Title: Protein SEY1 homolog (TCDM_00469) in Trypanosoma cruzi

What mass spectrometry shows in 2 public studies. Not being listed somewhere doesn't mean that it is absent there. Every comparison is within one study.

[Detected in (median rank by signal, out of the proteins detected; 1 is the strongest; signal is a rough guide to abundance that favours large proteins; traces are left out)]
- cultured cells (Trypanosoma cruzi with Rattus norvegicus) — rank 930 of 3100 (1 study)
- cultured cells — rank 1500 of 3400 (2 studies, 1300 to 1700)

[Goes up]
- amastigotes vs epimastigotes [Trypanosoma cruzi Sylvio X10 amastigotes purified from infected H9-C2 cardiomyocyte cultures vs Trypanosoma cruzi Sylvio X10 epimastigotes from axenic culture]: 2.5-fold (n=4)
- cell-derived trypomastigotes vs epimastigotes [Trypanosoma cruzi Sylvio X10 cell culture-derived trypomastigotes from infected H9-C2 cardiomyocyte cultures vs Trypanosoma cruzi Sylvio X10 epimastigotes from axenic culture]: 1.7-fold (n=4)